HOXC4 (Homeobox protein Hox-C4), Homo sapiens

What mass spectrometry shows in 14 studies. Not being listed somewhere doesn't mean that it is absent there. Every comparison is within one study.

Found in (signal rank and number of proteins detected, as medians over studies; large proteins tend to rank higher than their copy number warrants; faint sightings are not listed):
• neuroblastoma cells	no. 800 of 1600 (1 study)
• MV4-11 cells	no. 3000 of 4300 (1 study)
• SK-N-BE(2) cells	no. 3800 of 6600 (2 studies, 3500 to 4100)
• SK-N-BE(2) cells (Homo sapiens with Human alphaherpesvirus 3)	no. 3600 of 5600 (1 study)
• SH-SY5Y cells	no. 5100 of 8600 (2 studies, 3900 to 6300)
• MD55A3 cells	no. 4800 of 7700 (1 study)
• D283 Med cells	no. 5700 of 9600 (1 study)

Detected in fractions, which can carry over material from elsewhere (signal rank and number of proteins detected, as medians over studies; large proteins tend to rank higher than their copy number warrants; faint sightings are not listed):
• SU-DHL-5 cells, chromatin	no. 1000 of 3400 (1 study)

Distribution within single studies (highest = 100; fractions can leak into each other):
• Kasumi-9 cells 100, SEM cells 99, NALL-1 cells 92, A3 cells 83, down to NALM-6 cells 9

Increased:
• JNJ-64619178 plus indisulam (96 h) vs DMSO [human PSN1 pancreatic cancer cells]: 2.3-fold (n=8)

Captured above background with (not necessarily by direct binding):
• EGFP-MAST1 truncation mast27 pull-down vs EGFP alone [GFP-Trap pull-downs from human HEK293 cells overexpressing EGFP-tagged constructs]: quantified only in MAST1 trunc 27 (n=3)
• EGFP-MAST1 truncation mast116 pull-down vs EGFP alone [GFP-Trap pull-downs from human HEK293 cells overexpressing EGFP-tagged constructs]: quantified only in MAST1 trunc 116 (n=3)
• EGFP-MAST1 truncation mast168 pull-down vs EGFP alone [GFP-Trap pull-downs from human HEK293 cells overexpressing EGFP-tagged constructs]: quantified only in MAST1 trunc 168 (n=3)
• eGFP-FAN1 pull-down vs parental cells without GFP-FAN1 [GFP-Trap pull-downs from nuclear-enriched extracts of human HEK293 Flp-In T-REx cells]: quantified only in eGFP-FAN1 bait (n=4)
• nucleosome pull-down vs empty beads [streptavidin-bead pull-downs from human HEK293T cell lysate]: quantified only in nucleosome (n=3)
• chromatosome (unmodified H1.2) pull-down vs empty beads [streptavidin-bead pull-downs from human HEK293T cell lysate]: quantified only in chromatosome unmodified (n=3)

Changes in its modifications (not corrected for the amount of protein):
• S68 phosphorylation (P09017): 10% serum (10 min) vs untreated [human ML-1 cells]: 4.1-fold higher (n=4)